## E2f4 – Transcription factor E2F4 in Mus musculus

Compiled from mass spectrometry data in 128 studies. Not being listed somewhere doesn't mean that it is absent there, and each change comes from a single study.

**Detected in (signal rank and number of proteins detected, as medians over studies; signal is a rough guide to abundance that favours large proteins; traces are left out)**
- γδT17 cells: #1200 of 6100 (1 study)
- IMG microglial cells: #2000 of 8100 (1 study)
- Th17 cells: #1900 of 6000 (1 study)
- pancreatic cancer organoids: #1900 of 5100 (1 study)
- ML-1 cells: #2400 of 7000 (1 study)
- pluripotent stem cells: #2600 of 7000 (1 study)
- blood myeloid cells: #2400 of 6000 (1 study)
- embryonic stem cells: #2300 of 5100 (22 studies, middle half 2100 to 2800)
- blood progenitor cells: #3000 of 8300 (1 study)
- activated CD4+ T cells: #2200 of 4600 (2 studies)
- CD8+ T cells: #2700 of 6800 (10 studies, middle half 2600 to 3000)
- cytotoxic T cells: #2800 of 6600 (5 studies, 2400 to 3400)
- lymph node T cells: #3000 of 7000 (1 study)
- naive CD4+ T cells: #2200 of 3800 (1 study)
- retina: #3200 of 7700 (1 study)
- activated B cells: #3400 of 7800 (2 studies, 2900 to 3900)
- T cells: #3200 of 6800 (2 studies, 2800 to 3500)
- natural killer cells: #2600 of 4600 (1 study)
- thymus: #3500 of 8000 (1 study)
- NIH-3T3 cells: #3100 of 6200 (2 studies, 2700 to 3600)
- B cells: #3500 of 7200 (2 studies, 2300 to 4800)
- hepatoma cells: #3900 of 8600 (1 study)
- spleen: #3700 of 7900 (6 studies, 2400 to 5600)
- full-grown oocytes: #2700 of 4200 (1 study)
- femur: #3400 of 6200 (1 study)
- embryonic fibroblasts: #3600 of 6900 (9 studies, middle half 3400 to 4700)
- CD4+ T cells: #3600 of 7100 (6 studies, 2200 to 4700)
- hematopoietic progenitor cells: #3500 of 6600 (1 study)
- somites: #3800 of 7500 (1 study)
- microglia: #3700 of 6700 (4 studies, 2900 to 5300)
- anterior presomitic mesoderm: #3900 of 7500 (1 study)
- podocytes: #3900 of 7400 (1 study)
- forearm bone: #3700 of 6400 (1 study)
- pelvis: #3600 of 6100 (1 study)
- kidney: #3800 of 6800 (1 study)
- Ba/F3 cells: #3400 of 5300 (2 studies, 3300 to 3600)
- MutuDC cells: #3800 of 6400 (1 study)
- embryo: #3600 of 5700 (1 study)
- lung: #4600 of 9100 (3 studies, 4300 to 5900)
- posterior presomitic mesoderm: #4200 of 7400 (1 study)
- Th2 cells: #4100 of 7200 (2 studies, 3400 to 4800)
- mast cells: #4000 of 6600 (1 study)
- embryo head: #4300 of 7400 (1 study)
- E0771 cells: #3800 of 6000 (1 study)
- gastruloids: #3800 of 5500 (1 study)
- small cell lung cancer cells: #3900 of 5700 (1 study)
- bone marrow: #4500 of 7600 (2 studies, 4300 to 4800)
- ovary: #4600 of 7900 (1 study)
- B16-F10 cells: #4500 of 7400 (1 study)
- head: #4000 of 5800 (1 study)
- muscle stem cells: #4400 of 6900 (1 study)
- glomerulus: #4600 of 7400 (2 studies, 4200 to 5000)
- fibroblasts: #4800 of 7900 (1 study)
- BV-2 cells: #5000 of 8100 (1 study)
- peritoneal macrophages: #4500 of 6800 (1 study)
- splenic red pulp macrophages: #4500 of 6400 (1 study)
- spinal cord stem cell cultures: #4900 of 7700 (1 study)
- glomeruli: #5600 of 9700 (1 study)
- colon: #5600 of 9400 (2 studies, 5400 to 5800)
- colon epithelial cells: #5200 of 7700 (1 study)
- Hepa 1-6 cells: #5400 of 7800 (1 study)
- kidney glomerulus: #6100 of 8800 (1 study)

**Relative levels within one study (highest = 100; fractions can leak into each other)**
- microglia 100, BV-2 cells 48, cultured microglia 14

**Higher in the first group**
- primary B cells from mouse lymph nodes, activated in culture | LPS + IL-4 stimulation vs naive | 4.1-fold (n=3)
- primary B cells from mouse lymph nodes | activated vs naive | 5.4-fold (n=3)
- CD19+ B cells sorted from lymph nodes of adult C57BL/6 mice | LPS and IL-4 (24 h) vs naive | 3.1-fold (n=3)
- B cells purified from lymph nodes of adult C57BL/6 mice | anti-CD40 (40 h) vs naive | 2.7-fold (n=3)
- B cells purified from lymph nodes of adult C57BL/6 mice | anti-CD40 + IL-4 (40 h) vs naive | 3.5-fold (n=3)
- B cells purified from lymph nodes of adult C57BL/6 mice | anti-IgM (40 h) vs naive | 4.3-fold (n=3)
- B cells purified from lymph nodes of adult C57BL/6 mice | anti-IgM + anti-CD40 (40 h) vs naive | 4.3-fold (n=3); this study has 2 more such comparisons
- sorted CD45-intermediate B220-intermediate IgM-negative pro- and pre-B cell precursors from bone marrow of mice | leukemia with heterozygous mutant IL7R vs control pro/pre-B cells | 3-fold (n=3)
- sorted CD45-intermediate B220-intermediate IgM-negative pro- and pre-B cell precursors from bone marrow of mice | leukemia with homozygous mutant IL7R vs control pro/pre-B cells | 2.5-fold (n=3)
- primary CD4+ T cells from mice transduced with an empty vector | CD3/CD28 activation for 24 h vs non-stimulated, empty vector | 1.5-fold (n=4)
- CD8+ T cells from wild-type mice | CD3/CD28 stimulation for 48 h vs not stimulated, Foxk1 knockout | 1.7-fold (n=4)
- decellularized extracellular matrix of colon from mice | DSS colitis day 10 vs healthy | 2.7-fold (n=5)
- mouse embryonic stem cells (E14TG2a) differentiated towards epiblast-like cells | 24 h of epiblast-like cell induction vs untreated | 2.5-fold (n=4)
- mouse embryonic stem cells (E14TG2a) differentiated towards epiblast-like cells | 48 h of epiblast-like cell induction vs untreated | 2.6-fold (n=4)
- mouse embryonic stem cells (E14TG2a) differentiated towards epiblast-like cells | 72 h of epiblast-like cell induction vs untreated | 2.1-fold (n=4)
- mouse E14Tg2a embryonic stem cells | serum/LIF steady state vs 2iL ground state | 1.6-fold (n=3)
- mouse E14Tg2a embryonic stem cells | epiblast-like stem cells (72 h) vs 2iL ground state | 1.9-fold (n=3)
- mouse E14Tg2a embryonic stem cells | 2iL to serum/LIF for 1 day vs 2iL | 2-fold (n=3)
- female 1.8 XX mouse embryonic stem cells | Klhl13 and Dusp9 heterozygous deletion vs XX wild type | 1.6-fold (n=6)
- epiblast-like cells differentiated for 48 h from mouse J1 embryonic stem cells vs naive mouse J1 embryonic stem cells cultured in 2i/LIF | epiblast-like cells (48 h differentiation) vs naive embryonic stem cells, both wild type | 1.8-fold (n=3)
- mouse embryonic stem cell-derived gastruloids | 48 h vs 0 h | 1.6-fold (n=3)
- mouse embryonic stem cell-derived gastruloids | 72 h vs 0 h | 1.9-fold (n=3)
- immortalized mouse macrophages (wild type) | LPS (6 h) vs untreated | 7.8-fold (n=3)
- immortalized mouse macrophages with CRISPR MARCKS knockout | LPS (24 h) vs untreated, in MARCKS knockout cells | 4.7-fold (n=3)
- intestinal epithelial cells isolated from the colon of mice | wild-type Citrobacter rodentium infection vs uninfected | 1.5-fold (n=2)
- kidney of male mice | ischemia-reperfusion injury vs sham, both on control diet | 2.4-fold (n=3)
- mouse kidney medullary (KM) cells | ethanol vs untreated, in Bbs4 knockout cells | quantified only in Bbs4 KO EtOH (n=3)

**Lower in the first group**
- primary B cells from mouse lymph nodes | MYCi361 vs untreated, both activated | 1.8-fold (n=3)
- mouse Ba/F3 cells expressing FLT3-ITD with the insertion in the juxtamembrane domain | quizartinib (24 h) vs untreated | 1.5-fold (n=4)
- membrane fraction of bone marrow cells from INR leukemic mice co-cultured with bone marrow endothelial cells | Compound 27 Elovl1 inhibitor (7 days) vs vehicle | 1.6-fold (n=3)
- in vitro activated cytotoxic T lymphocytes from mouse, maintained in IL-2 | Usp30 knockout vs wild type, both restimulated with anti-CD3 for 4.5 h plus cycloheximide | 2.4-fold (n=4)
- mouse Hepa1-6 hepatoma cells | 6-AN/Cys@ZIF-8 (24 h) vs untreated | 1.6-fold (n=4)
- immortalized bone-marrow-derived macrophages from mice | Pam3CSK4 (100 ng/mL, 6 h) vs untreated | quantified only in Untreated (n=3)
- immortalized bone-marrow-derived macrophages from mice | transfected Kdo2-lipid A (1 ng/mL, 24 h) vs untreated | quantified only in Untreated (n=3)
- immortalized bone-marrow-derived macrophages from mice | Pam3CSK4 priming then transfected Kdo2-lipid A vs untreated | quantified only in Untreated (n=3)
- immortalized bone-marrow-derived macrophages from mice | Pam3CSK4 priming then transfected lipid IVa vs untreated | quantified only in Untreated (n=3)
- cultured primary mouse mast cells | IgE, IL-4 and IL-33 vs untreated | 1.5-fold (n=4)
- oocyte-like cells (mini-oocytes) induced in culture from mouse embryonic stem cells vs fully grown oocytes collected from ovaries of mice | 4F mini-oocytes (day 21) vs in vivo fully grown oocytes | 5.8-fold (n=3)
- oocyte-like cells (mini-oocytes) induced in culture from mouse embryonic stem cells vs fully grown oocytes collected from ovaries of mice | 8F mini-oocytes (day 21) vs in vivo fully grown oocytes | 5.6-fold (n=3)
- MutuDC dendritic cell line from mouse | CpG vs mock | 1.7-fold (n=3)
- spleen of C57BL/6J mice | 4 weeks vs 1 week of age | 2.1-fold (n=10)
- spleen of C57BL/6J mice | 8 weeks vs 4 weeks of age | 1.7-fold (n=10)
- splenic B cells from adult C57BL/6J mice | fluvastatin pre-treatment vs none, both LPS + IL-4 in cholesterol-free medium | 1.6-fold (n=4)

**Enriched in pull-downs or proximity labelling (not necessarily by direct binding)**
- anti-E2f4 and control IgG immunoprecipitates from mouse p19/Nras cells | E2f4 antibody pull-down vs control IgG pull-down, in Trim33 wild-type cells | quantified only in WT E2f4 IP (n=3)

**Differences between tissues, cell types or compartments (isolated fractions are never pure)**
- Mus musculus T-cell blasts | exosomes vs parental cell lysate | 4.2-fold higher (n=3)

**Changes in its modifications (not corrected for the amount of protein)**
- S381 phosphorylation (Q8R0K9): quiescent primary lung fibroblasts from mice, grown to confluence in culture | 32 °C vs 37 °C, both in 350 mOsm/l medium | 1.6-fold higher (n=2)
- T14 phosphorylation (Q8R0K9): mouse 3T3-L1 adipocytes differentiated in culture | insulin (100 nM, 10 min) vs no insulin, in dexamethasone-treated cells | 1.6-fold higher (n=4)
- T14 phosphorylation (Q8R0K9): mouse Ba/F3 pro-B cells expressing JAK2 | EPO vs untreated, wild-type JAK2 | quantified only in WT untreated (n=4)
- T14 phosphorylation (Q8R0K9): ULK1/ULK2 double knockout mouse embryonic fibroblasts | HBSS starvation (1 h) vs fed DMEM, in ULK1-re-expressing cells | 2.2-fold lower (n=5)
- T14 phosphorylation (Q8R0K9): mouse NIH3T3 cell clones stably expressing human Erk1 | day 3 vs day 1 after plating, wild-type Erk1 | 4.9-fold lower (n=3)
- T14 phosphorylation (Q8R0K9): mouse NIH3T3 cell clones stably expressing human Erk1 | day 3 vs day 1 after plating, Erk1 R84S | 3.3-fold lower (n=3)